== Bifunctional (p)ppGpp synthase/hydrolase SpoT (spoT) in Escherichia coli ==

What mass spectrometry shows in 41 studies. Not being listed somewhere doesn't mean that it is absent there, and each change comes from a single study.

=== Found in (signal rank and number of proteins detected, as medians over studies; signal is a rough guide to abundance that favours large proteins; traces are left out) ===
  cultured cells (Escherichia coli with Escherichia virus T7) | rank 600 of 2700 (1 study)
  cultured cells (Escherichia coli with Piromyces finnis) | rank 780 of 1600 (1 study)
  biofilm | rank 1000 of 2400 (1 study)
  cultured cells | rank 980 of 2000 (34 studies, middle half 830 to 1200)
  cultured cells (Escherichia coli with Escherichia phage hildybeyeler) | rank 1400 of 2400 (1 study)

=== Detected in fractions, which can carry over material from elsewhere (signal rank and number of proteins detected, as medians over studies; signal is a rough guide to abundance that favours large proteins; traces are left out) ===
  cultured cells, membrane vesicles, gradient fraction 2 | rank 220 of 760 (1 study)
  cultured cells, protein aggregates | rank 610 of 2400 (1 study)

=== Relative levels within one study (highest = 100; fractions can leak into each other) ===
  fractions of cultured cells: membrane vesicles, gradient fraction 2 100, membrane vesicles, gradient fraction 3 57, membrane vesicles, gradient fraction 11 55, membrane vesicles, gradient fraction 8 54, down to membrane vesicles, gradient fraction 5 38

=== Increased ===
  OOPS interphase (protein-RNA adducts) from UV-cross-linked Escherichia coli K-12 DH5α cells grown in M9LB medium | exponential phase vs lag phase | 1.4-fold (n=3)
  Escherichia coli K-12 MG1655 cultures | 5x rnpA49 amplification vs rnpA49 parent, both at 30 C | 1.4-fold (n=2)
  human SNU-C5 colorectal cancer cells | EPEC-1 infection (2 h) vs uninfected | 13-fold (n=2)
  human SNU-C5 colorectal cancer cells | EPEC-2 infection (2 h) vs uninfected | 12-fold (n=2)
  human SNU-C5 colorectal cancer cells | EPEC-1 TirAA infection (2 h) vs uninfected | 18-fold (n=2)

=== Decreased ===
  Escherichia coli K-12 cells growing in LB | 90 min outgrowth vs stationary phase (0 min) | quantified only in 0 min (n=2)
  Escherichia coli MG1655 cultures grown to mid-log phase | relA spoT double mutant vs wild type | quantified only in wild type (n=3)
  engineered formatotrophic Escherichia coli K4 strains | evolved K4Me1 vs K4e parental strain | 3.7-fold (n=3)

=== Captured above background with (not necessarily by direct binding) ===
  pull-downs from Escherichia coli MG1655 lysate with His-tag immobilized DXPS | DXPS pull-down vs blank control | 2.5-fold (n=3, technical repeats)